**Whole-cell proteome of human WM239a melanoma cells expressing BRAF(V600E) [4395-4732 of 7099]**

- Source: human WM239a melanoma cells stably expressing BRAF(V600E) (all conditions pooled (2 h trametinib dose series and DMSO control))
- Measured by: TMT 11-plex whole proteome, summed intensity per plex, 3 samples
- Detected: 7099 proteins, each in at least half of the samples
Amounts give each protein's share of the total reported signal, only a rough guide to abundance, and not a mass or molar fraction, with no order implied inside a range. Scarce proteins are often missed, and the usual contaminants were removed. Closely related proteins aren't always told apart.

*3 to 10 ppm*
- AAR2, Protein AAR2 homolog
- ABCC1, Multidrug resistance-associated protein 1
- ACAD10, Acyl-CoA dehydrogenase family member 10
- ACOT8, Acyl-coenzyme A thioesterase 8
- ACSF3, Malonate--CoA ligase ACSF3, mitochondrial
- ADAMTS1, A disintegrin and metalloproteinase with thrombospondin motifs 1
- ADD1, Alpha-adducin
- AGO1, Protein argonaute-1
- ALG11, GDP-Man:Man(3)GlcNAc(2)-PP-Dol alpha-1,2-mannosyltransferase
- ALG3, Dol-P-Man:Man(5)GlcNAc(2)-PP-Dol alpha-1,3-mannosyltransferase
- ALG9, Alpha-1,2-mannosyltransferase ALG9
- ANK2, Ankyrin-2
- ANK3, Ankyrin-3
- ANKRD52, Serine/threonine-protein phosphatase 6 regulatory ankyrin repeat subunit C
- ANO10, Anoctamin-10
- AP1G2, AP-1 complex subunit gamma-like 2
- AP3M2, AP-3 complex subunit mu-2
- APAF1, Apoptotic protease-activating factor 1
- APOBEC3G, DNA dC->dU-editing enzyme APOBEC-3G
- ARB2A, Cotranscriptional regulator ARB2A
- ARL6, ADP-ribosylation factor-like protein 6
- ARL6IP4, ADP-ribosylation factor-like protein 6-interacting protein 4
- ASB6, Ankyrin repeat and SOCS box protein 6
- ATF7, Cyclic AMP-dependent transcription factor ATF-7
- ATG2B, Autophagy-related protein 2 homolog B
- ATP7A, Copper-transporting ATPase 1
- ATPAF2, ATP synthase mitochondrial F1 complex assembly factor 2
- ATR, Serine/threonine-protein kinase ATR
- ATRN, Attractin
- AURKB, Aurora kinase B
- BABAM2, BRISC and BRCA1-A complex member 2
- BAK1, Bcl-2 homologous antagonist/killer
- BBX, HMG box transcription factor BBX
- BCL7C, B-cell CLL/lymphoma 7 protein family member C
- BET1, BET1 homolog
- BPGM, Bisphosphoglycerate mutase
- BPHL, Serine hydrolase BPHL
- BRAP, BRCA1-associated protein
- BRD3, Bromodomain-containing protein 3
- BRD8, Bromodomain-containing protein 8
- BRI3BP, BRI3-binding protein
- C18orf32, UPF0729 protein C18orf32
- C1D, Nuclear nucleic acid-binding protein C1D
- C2CD5, C2 domain-containing protein 5
- CA13, Carbonic anhydrase 13
- CADM4, Cell adhesion molecule 4
- CAMSAP2, Calmodulin-regulated spectrin-associated protein 2
- CANT1, Soluble calcium-activated nucleotidase 1
- CARMIL1, F-actin-uncapping protein LRRC16A
- CARNMT1, Carnosine N-methyltransferase
- CASP6, Caspase-6
- CBLL1, E3 ubiquitin-protein ligase Hakai
- CBX8, Chromobox protein homolog 8
- CCDC90B, Coiled-coil domain-containing protein 90B, mitochondrial
- CCNA2, Cyclin-A2
- CCNT2, Cyclin-T2
- CD55, Complement decay-accelerating factor
- CD82, CD82 antigen
- CDC26, Anaphase-promoting complex subunit CDC26
- CDC37L1, Hsp90 co-chaperone Cdc37-like 1
- CDK5RAP1, Mitochondrial tRNA methylthiotransferase CDK5RAP1
- CEBPB, CCAAT/enhancer-binding protein beta
- CEP85, Centrosomal protein of 85 kDa
- CETN2, Centrin-2
- CHD3, Chromodomain-helicase-DNA-binding protein 3
- CHD7, Chromodomain-helicase-DNA-binding protein 7
- CHEK1, Serine/threonine-protein kinase Chk1
- CHPF, Chondroitin sulfate synthase 2
- CHRAC1, Chromatin accessibility complex protein 1
- CHST14, Carbohydrate sulfotransferase 14
- CLEC11A, C-type lectin domain family 11 member A
- CLP1, Polyribonucleotide 5'-hydroxyl-kinase Clp1
- CLTCL1, Clathrin heavy chain 2
- CLYBL, Citramalyl-CoA lyase, mitochondrial
- CMC1, COX assembly mitochondrial protein homolog
- CNKSR2, Connector enhancer of kinase suppressor of ras 2
- CNOT2, CCR4-NOT transcription complex subunit 2
- COBLL1, Cordon-bleu protein-like 1
- COMMD1, COMM domain-containing protein 1
- COMMD4, COMM domain-containing protein 4
- COMMD6, COMM domain-containing protein 6
- COMMD7, COMM domain-containing protein 7
- COMMD9, COMM domain-containing protein 9
- COQ6, Ubiquinone biosynthesis monooxygenase COQ6, mitochondrial
- CPEB2, Cytoplasmic polyadenylation element-binding protein 2
- CRACR2A, EF-hand calcium-binding domain-containing protein 4B
- CRLF3, Cytokine receptor-like factor 3
- CSRP2, Cysteine and glycine-rich protein 2
- CST3, Cystatin-C
- CXXC1, CXXC-type zinc finger protein 1
- CYFIP2, Cytoplasmic FMR1-interacting protein 2
- DCAF11, DDB1- and CUL4-associated factor 11
- DHX33, ATP-dependent RNA helicase DHX33
- DMXL2, DmX-like protein 2
- DNAJC17, DnaJ homolog subfamily C member 17
- DNAJC25, DnaJ homolog subfamily C member 25
- DOCK6, Dedicator of cytokinesis protein 6
- DPM3, Dolichol-phosphate mannosyltransferase subunit 3
- DSTYK, Dual serine/threonine and tyrosine protein kinase
- ELMOD2, ELMO domain-containing protein 2
- EMSY, BRCA2-interacting transcriptional repressor EMSY
- ERCC4, DNA repair endonuclease XPF
- ERICH1, Glutamate-rich protein 1
- ESPL1, Separin
- EXOC6B, Exocyst complex component 6B
- FAM111B, Serine protease FAM111B
- FAM118B, Protein FAM118B
- FAM76A, Protein FAM76A
- FAM76B, Protein FAM76B
- FBXW11, F-box/WD repeat-containing protein 11
- FEM1B, Protein fem-1 homolog B
- FHL1, Four and a half LIM domains protein 1
- FIBP, Acidic fibroblast growth factor intracellular-binding protein
- FITM2, Acyl-coenzyme A diphosphatase FITM2
- FLCN, Folliculin
- FNBP4, Formin-binding protein 4
- FOCAD, Focadhesin
- FOXO3, Forkhead box protein O3
- FRMD5, FERM domain-containing protein 5
- FXN, Frataxin, mitochondrial
- GAPDHS, Glyceraldehyde-3-phosphate dehydrogenase, testis-specific
- GATD1, Glutamine amidotransferase-like class 1 domain-containing protein 1
- GCFC2, Intron Large complex component GCFC2
- GIMAP4, GTPase IMAP family member 4
- GNAI1, Guanine nucleotide-binding protein G(i) subunit alpha-1
- GNPTG, N-acetylglucosamine-1-phosphotransferase subunit gamma
- GPN1, GPN-loop GTPase 1
- GPR107, Protein GPR107
- GPS2, G protein pathway suppressor 2
- GSTT2/GSTT2B, Glutathione S-transferase theta-2
- GTF2H3, General transcription factor IIH subunit 3
- HIRIP3, HIRA-interacting protein 3
- HLCS, Biotin--protein ligase
- HSF1, Heat shock factor protein 1
- IBA57, Iron-sulfur cluster assembly factor IBA57, mitochondrial
- IL6ST, Interleukin-6 receptor subunit beta
- IMPACT, Protein IMPACT
- ING1, Inhibitor of growth protein 1
- INTS10, Integrator complex subunit 10
- INTS5, Integrator complex subunit 5
- INTS7, Integrator complex subunit 7
- ISCA1, Iron-sulfur cluster assembly 1 homolog, mitochondrial
- ISOC2, Isochorismatase domain-containing protein 2
- JUNB, Transcription factor JunB
- KAT7, Histone acetyltransferase KAT7
- KAT8, Histone acetyltransferase KAT8
- KCTD10, BTB/POZ domain-containing adapter for CUL3-mediated RhoA degradation protein 3
- KHDC4, KH homology domain-containing protein 4
- KIAA2013, Uncharacterized protein KIAA2013
- KIF22, Kinesin-like protein KIF22
- KLC4, Kinesin light chain 4
- KLHL42, Kelch-like protein 42
- L1CAM, Neural cell adhesion molecule L1
- LACTB, Serine beta-lactamase-like protein LACTB, mitochondrial
- LAMTOR2, Ragulator complex protein LAMTOR2
- LEF1, Lymphoid enhancer-binding factor 1
- LENG1, Leukocyte receptor cluster member 1
- LMBRD1, Lysosomal cobalamin transport escort protein LMBD1
- LRRC8A, Volume-regulated anion channel subunit LRRC8A
- MACO1, Macoilin
- MAP1A, Microtubule-associated protein 1A
- MAP3K7, Mitogen-activated protein kinase kinase kinase 7
- MAP7D3, MAP7 domain-containing protein 3
- MAPKAP1, Target of rapamycin complex 2 subunit MAPKAP1
- MEA1, Male-enhanced antigen 1
- MED13L, Mediator of RNA polymerase II transcription subunit 13-like
- MED16, Mediator of RNA polymerase II transcription subunit 16
- MED24, Mediator of RNA polymerase II transcription subunit 24
- MED30, Mediator of RNA polymerase II transcription subunit 30
- METTL14, N(6)-adenosine-methyltransferase non-catalytic subunit METTL14
- MFSD1, Lysosomal dipeptide transporter MFSD1
- MMS22L, Protein MMS22-like
- MOB2, MOB kinase activator 2
- MOCS3, Adenylyltransferase and sulfurtransferase MOCS3
- MPHOSPH6, M-phase phosphoprotein 6
- MREG, Melanoregulin
- MRM3, rRNA methyltransferase 3, mitochondrial
- MRPL35, Large ribosomal subunit protein bL35m
- MRPL42, Large ribosomal subunit protein mL42
- MT-ND1, NADH-ubiquinone oxidoreductase chain 1
- MT-ND2/TXK, NADH-ubiquinone oxidoreductase chain 2
- MTERF4, Transcription termination factor 4, mitochondrial
- MTMR3, Phosphatidylinositol-3,5-bisphosphate 3-phosphatase MTMR3
- MTUS1, Microtubule-associated tumor suppressor 1
- MYADM, Myeloid-associated differentiation marker
- NAV1, Neuron navigator 1
- NBEA, Neurobeachin
- NDFIP1, NEDD4 family-interacting protein 1
- NDUFAF5, Arginine-hydroxylase NDUFAF5, mitochondrial
- NDUFAF7, Protein arginine methyltransferase NDUFAF7, mitochondrial
- NFKBIB, NF-kappa-B inhibitor beta
- NOL4L, Nucleolar protein 4-like
- NOP10, H/ACA ribonucleoprotein complex subunit 3
- NSMCE1, Non-structural maintenance of chromosomes element 1 homolog
- NSMCE2, E3 SUMO-protein ligase NSE2
- OBSL1, Obscurin-like protein 1
- OSBPL10, Oxysterol-binding protein-related protein 10
- OXNAD1, Oxidoreductase NAD-binding domain-containing protein 1
- PARP14, Protein mono-ADP-ribosyltransferase PARP14
- PCBD2, Pterin-4-alpha-carbinolamine dehydratase 2
- PCCA, Propionyl-CoA carboxylase alpha chain, mitochondrial
- PCDHGC3, Protocadherin gamma-C3
- PDE4DIP, Myomegalin
- PDE6D, Retinal rod rhodopsin-sensitive cGMP 3',5'-cyclic phosphodiesterase subunit delta
- PDRG1, p53 and DNA damage-regulated protein 1
- PEX11B, Peroxisomal membrane protein 11B
- PHLDA3, Pleckstrin homology-like domain family A member 3
- PIBF1, Progesterone-induced-blocking factor 1
- PIGG, GPI ethanolamine phosphate transferase 2, catalytic subunit
- PIH1D1, PIH1 domain-containing protein 1
- PLD3, 5'-3' exonuclease PLD3
- PMF1, Polyamine-modulated factor 1
- POLE, DNA polymerase epsilon catalytic subunit A
- POLRMT, DNA-directed RNA polymerase, mitochondrial
- PPFIA3, Liprin-alpha-3
- PPP1R12C, Protein phosphatase 1 regulatory subunit 12C
- PPP4R3B, Serine/threonine-protein phosphatase 4 regulatory subunit 3B
- PRKRIP1, PRKR-interacting protein 1
- PRUNE1, Exopolyphosphatase PRUNE1
- PTER, N-acetyltaurine hydrolase
- PTP4A2, Protein tyrosine phosphatase type IVA 2
- PUM2, Pumilio homolog 2
- PXMP4, Peroxisomal membrane protein 4
- PYCARD, Apoptosis-associated speck-like protein containing a CARD
- QSER1, Glutamine and serine-rich protein 1
- RAB8B, Ras-related protein Rab-8B
- RABAC1, Prenylated Rab acceptor protein 1
- RABIF, Guanine nucleotide exchange factor MSS4
- RALBP1, RalA-binding protein 1
- RALGAPB, Ral GTPase-activating protein subunit beta
- RANBP10, Ran-binding protein 10
- RAPH1, Ras-associated and pleckstrin homology domains-containing protein 1
- RBCK1, RanBP-type and C3HC4-type zinc finger-containing protein 1
- RBFOX2/RBFOX1/RBFOX3, RNA binding protein fox-1 homolog 2
- RBM45, RNA-binding protein 45
- RBMXL1, RNA binding motif protein, X-linked-like-1
- REXO4, RNA exonuclease 4
- RGL2, Ral guanine nucleotide dissociation stimulator-like 2
- RICTOR, Rapamycin-insensitive companion of mTOR
- RLBP1, Retinaldehyde-binding protein 1
- RLF, Zinc finger protein Rlf
- RNASET2, Ribonuclease T2
- RNF123, E3 ubiquitin-protein ligase RNF123
- RNF13, E3 ubiquitin-protein ligase RNF13
- RNF167, E3 ubiquitin-protein ligase RNF167
- RNF31, E3 ubiquitin-protein ligase RNF31
- RPP25, Ribonuclease P protein subunit p25
- RPP38, Ribonuclease P protein subunit p38
- RPP40, Ribonuclease P protein subunit p40
- RPS29, Small ribosomal subunit protein uS14
- RPTOR, Regulatory-associated protein of mTOR
- RRM2B, Ribonucleoside-diphosphate reductase subunit M2 B
- RSRC1, Serine/Arginine-related protein 53
- RTKN, Rhotekin
- RXRB, Retinoic acid receptor RXR-beta
- SAMD1, Sterile alpha motif domain-containing protein 1
- SAP30BP, SAP30-binding protein
- SDHAF4, Succinate dehydrogenase assembly factor 4, mitochondrial
- SELENON, Selenoprotein N
- SEPTIN6, Septin-6
- SETD1A, Histone-lysine N-methyltransferase SETD1A
- SETD7, Histone-lysine N-methyltransferase SETD7
- SGCD, Delta-sarcoglycan
- SLC15A4, Solute carrier family 15 member 4
- SLC25A19, Mitochondrial thiamine pyrophosphate carrier
- SLC27A1, Long-chain fatty acid transport protein 1
- SLC35E1, Solute carrier family 35 member E1
- SLC38A10, Solute carrier family 38 member 10
- SLC44A1, Choline transporter-like protein 1
- SLC5A3, Sodium/myo-inositol cotransporter
- SLX9, Ribosome biogenesis protein SLX9 homolog
- SMAD3, Mothers against decapentaplegic homolog 3
- SMARCAL1, SWI/SNF-related matrix-associated actin-dependent regulator of chromatin subfamily A-like protein 1
- SMG5, Nonsense-mediated mRNA decay factor SMG5
- SMPD1, Sphingomyelin phosphodiesterase
- SMYD3, Histone-lysine N-methyltransferase SMYD3
- SORBS3, Vinexin
- SOS1, Son of sevenless homolog 1
- SPRY2, Protein sprouty homolog 2
- SRCAP, Helicase SRCAP
- ST6GAL1, Beta-galactoside alpha-2,6-sialyltransferase 1
- STEAP3, Metalloreductase STEAP3
- STEEP1, STING ER exit protein
- STK11IP, Serine/threonine-protein kinase 11-interacting protein
- SUDS3, Sin3 histone deacetylase corepressor complex component SDS3
- SUZ12, Polycomb protein SUZ12
- SYF2, Pre-mRNA-splicing factor SYF2
- SYTL4, Synaptotagmin-like protein 4
- TBC1D14, TBC1 domain family member 14
- TBCC, Tubulin-specific chaperone C
- TBCEL, Tubulin-specific chaperone cofactor E-like protein
- TCP11L1, T-complex protein 11-like protein 1
- TEX2, Testis-expressed protein 2
- THBS1, Thrombospondin-1
- THG1L, Probable tRNA(His) guanylyltransferase
- THNSL1, Threonine synthase-like 1
- TLK2, Serine/threonine-protein kinase tousled-like 2
- TMEM168, Transmembrane protein 168
- TMEM209, Transmembrane protein 209
- TOR1B, Torsin-1B
- TPRKB, EKC/KEOPS complex subunit TPRKB
- TRAF2, TNF receptor-associated factor 2
- TRAPPC1, Trafficking protein particle complex subunit 1
- TRIM24, Transcription intermediary factor 1-alpha
- TRIM38, E3 ubiquitin-protein ligase TRIM38
- TRPT1, tRNA 2'-phosphotransferase 1
- TSSC4, U5 small nuclear ribonucleoprotein TSSC4
- TTC17, Tetratricopeptide repeat protein 17
- TTC5, Tetratricopeptide repeat protein 5
- TUT7, Terminal uridylyltransferase 7
- UBE2E1, Ubiquitin-conjugating enzyme E2 E1
- UBL3, Ubiquitin-like protein 3
- UFSP2, Ufm1-specific protease 2
- UQCC6, Ubiquinol-cytochrome c reductase complex assembly factor 6
- UQCRH/UQCRHL, Cytochrome b-c1 complex subunit 6, mitochondrial
- USP36, Ubiquitin carboxyl-terminal hydrolase 36
- UTP23, rRNA-processing protein UTP23 homolog
- UTP3, Something about silencing protein 10
- VAMP2, Vesicle-associated membrane protein 2
- VPS26C, Vacuolar protein sorting-associated protein 26C
- VPS41, Vacuolar protein sorting-associated protein 41 homolog
- WBP4, WW domain-binding protein 4
- WDR45, WD repeat domain phosphoinositide-interacting protein 4
- WDR62, WD repeat-containing protein 62
- WDR76, WD repeat-containing protein 76
- WIPI2, WD repeat domain phosphoinositide-interacting protein 2
- XPO6, Exportin-6
- YEATS4, YEATS domain-containing protein 4
- YIF1A, Protein YIF1A
- ZCCHC24, Zinc finger CCHC domain-containing protein 24
- ZFAND5, AN1-type zinc finger protein 5
- ZFAND6, AN1-type zinc finger protein 6
- ZMYM4, Zinc finger MYM-type protein 4
- ZNF106, Zinc finger protein 106
- ZNF281, Zinc finger protein 281
- ZNF318, Zinc finger protein 318
- ZNF512, Zinc finger protein 512
- ZNFX1, NFX1-type zinc finger-containing protein 1